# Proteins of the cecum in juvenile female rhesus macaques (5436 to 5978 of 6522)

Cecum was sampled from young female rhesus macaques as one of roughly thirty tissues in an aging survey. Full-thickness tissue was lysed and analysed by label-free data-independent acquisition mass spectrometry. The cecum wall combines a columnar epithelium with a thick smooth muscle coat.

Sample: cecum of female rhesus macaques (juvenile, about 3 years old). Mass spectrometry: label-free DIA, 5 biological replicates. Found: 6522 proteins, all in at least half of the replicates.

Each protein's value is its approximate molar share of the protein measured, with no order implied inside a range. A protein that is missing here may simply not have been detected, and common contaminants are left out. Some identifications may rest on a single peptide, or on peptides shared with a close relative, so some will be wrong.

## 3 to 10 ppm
A0A1D5Q052; A0A1D5Q1G3; A0A1D5Q1H1; A0A1D5Q4X0; A0A1D5Q539; A0A1D5Q566; A0A1D5Q7F3; A0A1D5Q7I2; A0A1D5QA49; A0A1D5QAK0; A0A1D5QBC6; A0A1D5QG54; A0A1D5QM64; A0A1D5QM68.
A0A1D5QP12; A0A1D5QRL7; A0A1D5QRS6; A0A1D5QX22; A0A1D5QZB3; A0A1D5R515; A0A1D5R626; A0A1D5R6W1; A0A1D5RCM6; A0A1D5RFZ9; A0A2Z4BXJ8 (Tumor necrosis factor receptor superfamily member 5); ADGRL2 (Adhesion G protein-coupled receptor L2); ADNP (Activity-dependent neuroprotector homeobox protein); AGPAT4 (1-acyl-sn-glycerol-3-phosphate acyltransferase delta).
AHCTF1 (AT-hook containing transcription factor 1); AKAP8 (A-kinase anchoring protein 8); AKT3 (non-specific serine/threonine protein kinase); ANKRD17 (Ankyrin repeat domain-containing protein 17); ANKRD44 (Ankyrin repeat domain 44); ARHGEF11 (Rho guanine nucleotide exchange factor 11); ARHGEF18 (Rho guanine nucleotide exchange factor 18 isoform b); ARMH3 (UPF0668 protein C10orf76); ATG12 (Ubiquitin-like protein ATG12); ATG9A (ATP-binding cassette sub-family B member 6); ATRX (Transcriptional regulator ATRX); B3GNT8 (Hexosyltransferase); B4GALT4 (Beta-1,4-galactosyltransferase); BCL2L1 (Bcl-2-like protein 1).
BCL3 (B-cell lymphoma 3 protein); BET1 (BET1 homolog); BRAP (BRCA1-associated protein); BRIX1 (Ribosome biogenesis protein BRX1 homolog); C19orf52 (Translocase of inner mitochondrial membrane 29); C4BPB (Complement component 4 binding protein beta); CANT1 (Soluble calcium-activated nucleotidase 1); CC2D1B (Coiled-coil and C2 domain-containing protein 1B); CCDC86 (Coiled-coil domain-containing protein 86); CD48 (CD48 antigen); CEP43 (Centrosomal protein 43); CFAP20 (Cilia and flagella associated protein 20); CGB1 (Chorionic gonadotropin beta subunit 1); CLMN (Calmin).
CNTN4 (Contactin 4); COPZ2 (Coatomer subunit zeta); CRISPLD2 (Cysteine rich secretory protein LCCL domain containing 2); CRTAC1 (Cartilage acidic protein 1); CRTAP (Cartilage-associated protein); CSNK1G1 (non-specific serine/threonine protein kinase); CTDP1 (RNA polymerase II subunit A C-terminal domain phosphatase); CUX1 (Homeobox protein cut-like); DC-SIGN (Putative mannose-binding C-type lectin); DDHD2 (DDHD domain containing 2); DHX38 (RNA helicase); DIDO1 (Death-inducer obliterator 1); DIP2A (Disco interacting A); DIP2C (Disco-interacting protein 2 homolog C).
DLG3 (Discs large MAGUK scaffold protein 3); DNAJC5 (DnaJ homolog subfamily C member 5); DOLK (dolichol kinase); DPH1 (2-(3-amino-3-carboxypropyl)histidine synthase subunit 1); DTX2 (E3 ubiquitin-protein ligase); EGK_00954 (DBIRD complex subunit ZNF326); EGK_01260 (RFX-type winged-helix domain-containing protein); EGK_02187 (Tyrosine-protein kinase); EGK_06692 (Microtubule associated protein 6); EGK_07543 (Golgi-associated plant pathogenesis-related protein 1); EGK_09382 (Bis(monoacylglycero)phosphate synthase CLN5); EGK_09528 (RalA-binding protein 1); EGK_09567 (Collectin-12); EGK_10584 (Small ribosomal subunit protein uS12m).
EGK_10754 (DNA-directed RNA polymerase I subunit RPA34); EGK_11058 (NADP-retinol dehydrogenase); EGK_14743 (Anaphylatoxin-like domain-containing protein); EGK_17385 (Complex I intermediate-associated protein 30, mitochondrial); EGK_18077 (Peptidase S1 domain-containing protein); EGK_19969 (Copper homeostasis protein cutC homolog); EGK_20633 (Histone deacetylase); EGK_21107 (FAM50A/XAP5 C-terminal domain-containing protein); EIF4E2 (Eukaryotic translation initiation factor 4E type 2); EPN2 (Epsin 2); F6RI10; F6SE63; F6VUI0; F6XM63.
F7D5B3; F7F6P6; F7F8K7; F7FF32; F7H7N1; F7HS50; FAM83D (Probable ATP-dependent RNA helicase DHX35); FBXO3 (F-box only protein 3); FBXO4 (F-box only protein 4); FHOD1 (FH1/FH2 domain-containing protein 1); FZD7 (Frizzled class receptor 7); GAMT (Guanidinoacetate N-methyltransferase); GBA3 (Cytosolic beta-glucosidase); GCC2 (GRIP and coiled-coil domain containing 2).
GKN1 (Gastrokine-1); GLE1 (mRNA export factor GLE1); GLOD5 (Glyoxalase domain-containing protein 5); GMPR (GMP reductase); GNPAT (Dihydroxyacetone phosphate acyltransferase); GOLIM4 (Golgi integral membrane protein 4); GPCPD1 (Glycerophosphocholine phosphodiesterase GPCPD1); GPM6A (Neuronal membrane glycoprotein M6-a); GZMK (Granzyme K); HMCES (Abasic site processing protein HMCES); INTS4 (Integrator complex subunit 4); IVNS1ABP (Influenza virus NS1A-binding protein); KDM1B ([histone-H3]-N(6),N(6)-dimethyl-L-lysine(4) FAD-dependent demethylase); KLC2 (Kinesin light chain).
KLF13 (KLF transcription factor 13); LOC100425060 (Single Ig IL-1-related receptor); LOC719477 (Uncharacterized protein); LRRC1 (Leucine-rich repeat-containing protein 1); LRRC8A (Volume-regulated anion channel subunit LRRC8A); MAP6 (Microtubule-associated protein 6 isoform 2); MEIS1 (Homeobox protein Meis1); MGAT5 (alpha-1,6-mannosyl-glycoprotein 6-beta-N-acetylglucosaminyltransferase); MICALL1 (MICAL-like protein 1); MINDY1 (Ubiquitin carboxyl-terminal hydrolase); MSI2 (Musashi RNA binding protein 2); MTFR1 (Mitochondrial fission regulator); MYO19 (Unconventional myosin-XIX); NAA40 (N-alpha-acetyltransferase 40).
NAT2 (arylamine N-acetyltransferase); NDOR1 (NADPH-dependent diflavin oxidoreductase 1); NEFL (Neurofilament light polypeptide); NEO1 (Neogenin); NF1 (Neurofibromin); NUBPL (Iron-sulfur cluster transfer protein NUBPL); PANK2 (pantothenate kinase); PEX6 (Peroxisomal ATPase PEX6); PHKB (Phosphorylase b kinase regulatory subunit); PIGK (GPI-anchor transamidase); PLEKHA7 (Pleckstrin homology domain-containing family A member 7); POLR1A (DNA-directed RNA polymerase subunit); POLRMT (DNA-directed RNA polymerase); PSCA (Prostate stem cell antigen).
PTPRK (Receptor-type tyrosine-protein phosphatase kappa); PTPRM (protein-tyrosine-phosphatase); PUM3 (Pumilio homolog 3); RAB11FIP5 (Rab11 family-interacting protein 5); RAB19 (Ras-related protein Rab-19); RABEP1 (Rab GTPase-binding effector protein 1); RAP1GAP2 (RAP1 GTPase activating protein 2); RBM12B (RNA-binding protein 12B); REL (REL proto-onco, NF-kB subunit); RFC1 (Replication factor C subunit 1); RGN (Regucalcin); RIOX2 (Bifunctional lysine-specific demethylase and histidyl-hydroxylase); RNASEH2B (Ribonuclease H2 subunit B); SCARA5 (Scavenger receptor class A member 5).
SCARB1 (Scavenger receptor class B member 1); SCYL3 (Protein-associating with the carboxyl-terminal domain of ezrin); SERPINB10 (Serpin B10); SLC15A4 (Solute carrier family 15 member 4); SLC25A17 (Peroxisomal membrane protein PMP34); SLC33A1 (Acetyl-coenzyme A transporter 1); SLC35B3 (Adenosine 3'-phospho 5'-phosphosulfate transporter 2); SLC5A6 (Sodium-dependent multivitamin transporter); SNCA (Alpha-synuclein); SOS1 (SOS Ras/Rac guanine nucleotide exchange factor 1); SPATS2L (SPATS2-like protein isoform a); STAM2 (Signal transducing adaptor molecule 2); STXBP6 (Syntaxin-binding protein 6); SUMF2 (Sulfatase modifying factor 2).
SURF1 (SURF1-like protein); TAF6 (Transcription initiation factor TFIID subunit 6); TCF20 (Transcription factor 20); TDP2 (Tyrosyl-DNA phosphodiesterase 2); TGOLN2 (Trans-golgi network protein 2); THEMIS2 (Thymocyte selection associated family member 2); TPBG (Trophoblast glycoprotein); TRAPPC8 (Trafficking protein particle complex subunit 8); TRIP11 (Thyroid receptor-interacting protein 11); TSPOAP1 (TSPO associated protein 1); UBAC1 (UBA domain containing 1); UBR3 (E3 ubiquitin-protein ligase); USP16 (Ubiquitin carboxyl-terminal hydrolase 16); USP48 (Ubiquitin carboxyl-terminal hydrolase 48).
VAV1 (Vav guanine nucleotide exchange factor 1); VPS41 (Vacuolar protein sorting-associated protein 41 homolog); WDFY4 (WDFY family member 4); WDR11 (WD repeat-containing protein 11); WIPI1 (WD repeat domain phosphoinositide-interacting protein 1); WNK2 (non-specific serine/threonine protein kinase); YIPF1 (Nucleoporin NDC1); ZDHHC3 (Palmitoyltransferase); ZNF384 (Zinc finger protein 384); ZNF592 (Zinc finger protein 592).

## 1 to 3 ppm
A0A1D5Q0I2; A0A1D5Q0S3 (Uncharacterized protein); A0A1D5Q1L5; A0A1D5Q3P4; A0A1D5Q4T1; A0A1D5Q5I4; A0A1D5Q6B9; A0A1D5Q6Q8; A0A1D5Q7L2; A0A1D5Q9T3.
A0A1D5QAE7; A0A1D5QDZ1; A0A1D5QDZ5; A0A1D5QG00; A0A1D5QHF6; A0A1D5QHN1; A0A1D5QII0; A0A1D5QJZ0; A0A1D5QLZ6; A0A1D5QM15.
A0A1D5QMP9; A0A1D5QNH0; A0A1D5QRV5; A0A1D5QT17; A0A1D5QXM9; A0A1D5QY84; A0A1D5QYN0; A0A1D5R0F8; A0A1D5R0J5; A0A1D5R0U3.
A0A1D5R2U1; A0A1D5R3J1; A0A1D5R689; A0A1D5R6Z4; A0A1D5R789; A0A1D5R9T0; A0A1D5RBX7; A0A1D5RCI4; A0A1D5RG09; A0A1D5RH42.
A0A1D5RHG6; A0A1D5RI04; A0A1D5RJJ7; A0A1D5RKB6; ABCC4 (Multidrug resistance-associated protein 4); ABHD5 (1-acylglycerol-3-phosphate O-acyltransferase ABHD5); ADAMTSL4 (ADAMTS like 4); ADAP1 (ArfGAP with dual PH domains 1); ADCK5 (AarF domain containing kinase 5); AFF4 (ALF transcription elongation factor 4).
AGMAT (Guanidino acid hydrolase, mitochondrial); AKT1S1 (AKT1 substrate 1); AP4S1 (AP complex subunit sigma); ARAP3 (Arf-GAP with Rho-GAP domain, ANK repeat and PH domain-containing protein 3); ARHGAP35 (Rho GTPase-activating protein 35); ARHGAP6 (Rho GTPase activating protein 6); ARHGAP9 (Rho GTPase activating protein 9); ARVCF (ARVCF delta catenin family member); ATG101 (Autophagy-related protein 101); ATG4C (Cysteine protease).
ATP6AP2 (Renin receptor); B3GALT6 (Hexosyltransferase); BCAP29 (tRNA-dihydrouridine(20a/20b) synthase [NAD(P)+]-like); BMS1 (Ribosome biogenesis protein BMS1 homolog); BRD1 (Bromodomain containing 1); BRD3 (Bromodomain containing 3); BRI3 (Membrane protein BRI3); BRMS1 (BRMS1 transcriptional repressor and anoikis regulator); C1orf212 (Small integral membrane protein 12); C8H8orf33 (Chromosome 8 C8orf33 homolog).
CALHM5 (Calcium homeostasis modulator family member 5); CAMKK2 (calcium/calmodulin-dependent protein kinase); CAMP (Cathelicidin antimicrobial peptide); CAPS (Calcyphosin); CASP2 (Caspase-2); CBFB (Core-binding factor subunit beta); CCDC186 (CTCL tumor antigen L14-2); CCDC9B (Coiled-coil domain containing 9B); CCNY (Cyclin Y); CELA1 (Chymotrypsin-like elastase family member 1).
CEP170 (Centrosomal protein of 170 kDa); CHAMP1 (Chromosome alignment-maintaining phosphoprotein 1); CHGB (Secretogranin-1); CLCN7 (Chloride channel protein); CLSTN1 (Beta-catenin-interacting protein 1); CMPK2 (UMP-CMP kinase 2, mitochondrial); CRISP3 (Cysteine rich secretory protein 3); CTNNA3 (Catenin alpha-3); CTU2 (Cytoplasmic tRNA 2-thiolation protein 2); CXXC1 (CXXC-type zinc finger protein 1).
CYRIA (CYFIP related Rac1 interactor A); DAAM1 (Disheveled-associated activator of morphogenesis 1); DAPK1 (Death-associated protein kinase 1); DCP1A (5'-(N(7)-methylguanosine 5'-triphospho)-[mRNA] hydrolase); DDX28 (ATP-dependent RNA helicase); DEF6 (IRF4-binding protein); DGKQ (Diacylglycerol kinase); DHX57 (Putative ATP-dependent RNA helicase DHX57); DNAJC1 (DnaJ homolog subfamily C member 1); DNTTIP1 (Deoxynucleotidyltransferase terminal-interacting protein 1).
DOK2 (Docking protein 2); DPH5 (diphthine methyl ester synthase); DPP8 (dipeptidyl-peptidase IV); DST (Dystonin); EEPD1 (Endonuclease/exonuclease/phosphatase family domain-containing protein 1); EGK_00225 (Serine/threonine-protein kinase mTOR); EGK_01700 (Laminin subunit beta-3); EGK_03478 (FGFR1 oncogene partner 2); EGK_03872 (Protein phosphatase 1H); EGK_05269 (40S ribosomal protein S12).
EGK_06428 (Protein SPT2 homolog); EGK_06931 (SID1 transmembrane family member 2); EGK_07116 (Condensin-2 complex subunit D3); EGK_07170 (F-box domain-containing protein); EGK_07717 (Ran-binding protein 6); EGK_08824 (Phosphoinositide phospholipase C); EGK_09527 (Serine/threonine-protein phosphatase 4 regulatory subunit 1); EGK_10094 (Ferredoxin-2, mitochondrial); EGK_10312 (Hexosyltransferase); EGK_11446 (Myotubularin-related protein 14).
EGK_11500 (TATA element modulatory factor 1 TATA binding domain-containing protein); EGK_12629 (Exportin-6); EGK_13296 (GC-rich sequence DNA-binding factor 1); EGK_15287 (Alpha-L-fucosidase); EGK_15513 (Afadin); EGK_15996 (Cytochrome P450); EGK_16298 (Cytochrome P450 4V2); EGK_16756 (3'-5' RNA helicase YTHDC2); EGK_17428 (Creatine kinase U-type, mitochondrial); EGK_18107 (Bromodomain adjacent to zinc finger domain protein 1A).
EIF4G3 (Eukaryotic translation initiation factor 4 gamma 3); ENPP4 (Bis(5'-adenosyl)-triphosphatase ENPP4); EPB41L5 (Band 4.1-like protein 5); ESPN (Espin); F6PJ36; F6QCX2; F6QYP0; F6R238; F6RYY2; F6S127.
F6TVW3; F6W4A3; F6WHG3; F6WRV0; F7A1C7; F7A818; F7AL21; F7BUP3; F7C5P6; F7CVA5.
F7CXE8; F7D8B2; F7DAV9; F7EKZ1; F7F215 (Ig-like domain-containing protein); F7FD70; F7FRI0; F7GG15; F7GI31; F7GKY1.
F7GSG4; F7GWL9; F7GYP6; F7HAV2; F7HC82; F7HP86 (Zinc finger and BTB domain-containing protein 20); FADS1 (Acyl-CoA (8-3)-desaturase); FAM151B (Family with sequence similarity 151 member B); FAM221A (Protein FAM221A); FAM83B (Family with sequence similarity 83 member B).
FAM83F (Family with sequence similarity 83 member F); FBXL8 (F-box/LRR-repeat protein 8); FMNL3 (Formin like 3); FNDC3B (Fibronectin type III domain-containing protein 3B); FRY (FRY microtubule binding protein); FYB1 (FYN-binding protein 1); GFRA3 (GDNF family receptor alpha-3); GLCE (heparosan-N-sulfate-glucuronate 5-epimerase); GLMN (Glomulin, FKBP associated protein); GMEB1 (Glucocorticoid modulatory element-binding protein 1 isoform 1).
GNAZ (Guanine nucleotide-binding protein G(z) subunit alpha); GNG7 (Guanine nucleotide-binding protein subunit gamma); GOLGA7 (Golgin subfamily A member 7); HAMP (Hepcidin antimicrobial peptide); HAUS5 (HAUS augmin like complex subunit 5); HDAC4 (Histone deacetylase); HEATR3 (HEAT repeat-containing protein 3); HEATR5B (HEAT repeat-containing protein 5B); HMG20A (High mobility group protein 20A); IFRD2 (Interferon-related developmental regulator 2).
IL4I1 (Amine oxidase); IMP4 (IMP U3 small nucleolar ribonucleoprotein 4); INTS8 (Integrator complex subunit 8); IRF2 (Interferon regulatory factor); ITGB7 (Integrin beta); ITM2B (Integral membrane protein 2); KAT8 (Histone acetyltransferase); KDM2A ([histone H3]-dimethyl-L-lysine(36) demethylase); KIF13A (Kinesin family member 13A); LDLRAP1 (Low density lipoprotein receptor adapter protein 1).
LENG8 (Leukocyte receptor cluster member 8); LHFPL2 (LHFPL tetraspan subfamily member 2 protein); LRATD1 (LRAT domain containing 1); LRCH1 (Leucine rich repeats and calponin homology domain containing 1); LTBP2 (Latent-transforming growth factor beta-binding protein 2); LTN1 (E3 ubiquitin-protein ligase listerin); MAD1L1 (Mitotic arrest deficient 1 like 1); MAGI1 (Membrane-associated guanylate kinase, WW and PDZ domain-containing protein 1); MAP1LC3A (Microtubule associated protein 1 light chain 3 alpha); MAP3K2 (mitogen-activated protein kinase kinase kinase).
MAP3K7 (Mitogen-activated protein kinase kinase kinase 7); MAPKAPK3 (non-specific serine/threonine protein kinase); MBLAC1 (Metallo-beta-lactamase domain-containing protein 1); MEAK7 (MTOR-associated protein MEAK7); MED14 (Mediator of RNA polymerase II transcription subunit 14); MED16 (Mediator of RNA polymerase II transcription subunit 16); MED22 (Mediator complex subunit 22); METTL13 (eEF1A lysine and N-terminal methyltransferase); METTL16 (U6 small nuclear RNA (adenine-(43)-N(6))-methyltransferase); MGAT1 (Alpha-1,3-mannosyl-glycoprotein 2-beta-N-acetylglucosaminyltransferase).
MICAL2 (F-actin monooxygenase); MINK1 (non-specific serine/threonine protein kinase); MIOS (GATOR2 complex protein MIOS); MOV10 (RNA helicase); MPG (DNA-3-methyladenine glycosylase); MPHOSPH6 (M-phase phosphoprotein 6); MRPS14 (28S ribosomal protein S14, mitochondrial); MRTO4 (Ribosome assembly factor mrt4); MSMO1 (C-4 methylsterol oxidase isoform 1); MTMR1 (phosphatidylinositol-3,5-bisphosphate 3-phosphatase).
MXRA5 (Matrix remodeling associated 5); MYCBP2 (RCR-type E3 ubiquitin transferase); NCKAP5L (NCK associated protein 5 like); NHSL2 (NHS like 2); NOC3L (Nucleolar complex protein 3 homolog); NOC4L (Nucleolar complex associated 4 homolog); NOL6 (Nucleolar protein 6); NOL9 (Polynucleotide 5'-hydroxyl-kinase NOL9); NOP10 (H/ACA ribonucleoprotein complex subunit 3); NXPE1 (Neurexophilin and PC-esterase domain family member 1).
OTUD4 (OTU domain-containing protein 4); PANK1 (pantothenate kinase); PARVG (Parvin gamma); PBX2 (PBX homeobox 2); PCDH7 (Protocadherin-7 isoform c); PDCD11 (Protein RRP5 homolog); PGAP4 (Post-GPI attachment to proteins GalNAc transferase 4); PHAX (Phosphorylated adapter RNA export protein); PHC3 (Polyhomeotic homolog 3); PHKA2 (Phosphorylase b kinase regulatory subunit).
PHLDB2 (Pleckstrin homology like domain family B member 2); PICK1 (PRKCA-binding protein); PIGM (GPI alpha-1,4-mannosyltransferase I, catalytic subunit); PITPNM1 (Membrane-associated phosphatidylinositol transfer protein 1 isoform a); PLD1 (Phospholipase); PLEKHF1 (Pleckstrin homology domain-containing family F member 1); PLXNA2 (Plexin-A2); PLXNC1 (Plexin C1); PNMA1 (PNMA family member 1); PPAT (Amidophosphoribosyltransferase).
PPP1R13L (Protein phosphatase 1 regulatory subunit 13 like); PREPL (Prolyl endopeptidase); PRR14 (Proline rich 14); PSTPIP2 (Proline-serine-threonine phosphatase interacting protein 2); PXDC1 (PX domain containing 1); RAB30 (Ras-related protein Rab-30); RABL3 (Rab-like protein 3); RALGAPB (Ral GTPase-activating protein subunit beta); RAPGEF1 (CRK SH3-binding GNRP); RB1CC1 (RB1-inducible coiled-coil protein 1).
RBM19 (RNA binding motif protein 19); REEP6 (Receptor expression-enhancing protein); RHPN2 (Rhophilin-2); RINT1 (RAD50-interacting protein 1); RND3 (Rho-related GTP-binding protein RhoE); RNF144A (E3 ubiquitin-protein ligase RNF144A); RNGTT (mRNA-capping enzyme); RRP15 (RRP15-like protein); SAMD9L (Sterile alpha motif domain-containing protein 9-like); SERPINE2 (Glia-derived nexin).
SETMAR (Histone-lysine N-methyltransferase SETMAR); SFSWAP (Splicing factor SWAP); SFXN2 (Sidoreflexin); SH3D19 (SH3 domain-containing protein 19); SIK3 (Serine/threonine-protein kinase SIK3); SIRT3 (Sirtuin 3); SLC11A1 (protein-serine/threonine phosphatase); SLC15A3 (Solute carrier family 15 member 3); SLC25A23 (Mitochondrial adenyl nucleotide antiporter SLC25A23); SLCO2A1 (Solute carrier organic anion transporter family member).
SMG1 (Serine/threonine-protein kinase SMG1); SNAP91 (Clathrin coat assembly protein AP180); SPC24 (Kinetochore protein Spc24); SPHK2 (sphingosine kinase); SPTA1 (Spectrin alpha chain, erythrocytic 1); SPTB (Spectrin beta chain); STAP2 (Signal-transducing adaptor protein 2); STON2 (Stonin-2); STX10 (Syntaxin 10); STX18 (Syntaxin-18).
SYN1 (Synapsin-1); SYNC (Syncoilin, intermediate filament protein); TAPT1 (Transmembrane anterior posterior transformation 1); TBC1D23 (TBC1 domain family member 23); TBXAS1 (Thromboxane-A synthase); TCN2 (Transcobalamin-2); TERF2 (Telomeric repeat-binding factor 2); THNSL1 (Threonine synthase-like 1); TIMP3 (Metalloproteinase inhibitor 3); TMEM126B (Transmembrane protein 126B).
TMEM131 (Transmembrane protein 131); TMEM201 (Transmembrane protein 201); TMEM245 (Transmembrane protein 245); TRAPPC12 (Trafficking protein particle complex subunit 12); TRIM32 (E3 ubiquitin-protein ligase TRIM32); TRIM4 (RING-type E3 ubiquitin transferase); TRIM56 (E3 ubiquitin-protein ligase TRIM56); TRPM4 (Transient receptor potential cation channel subfamily M member 4); TSEN34 (tRNA-splicing endonuclease subunit Sen34); TSR1 (Pre-rRNA-processing protein TSR1 homolog).
TTC39B (Tetratricopeptide repeat protein 39B); TYMS (Thymidylate synthase); UHRF1 (E3 ubiquitin-protein ligase UHRF); UPF3B (UPF3B regulator of nonsense mediated mRNA decay); UPRT (Uracil phosphoribosyltransferase homolog); VAMP5 (Vesicle-associated membrane protein 5); VASN (Vasorin); VIRMA (Vir like m6A methyltransferase associated); VNN2 (Vanin 2); WDR6 (tRNA (34-2'-O)-methyltransferase regulator WDR6).
WDR70 (WD repeat-containing protein 70); WDR75 (WD repeat-containing protein 75); ZBTB7B (Zinc finger and BTB domain-containing protein 7B); ZER1 (Protein zer-1 homolog); ZNF598 (RING-type E3 ubiquitin transferase); ZNF787 (Zinc finger protein 787); ZNFX1 (NFX1-type zinc finger-containing protein 1).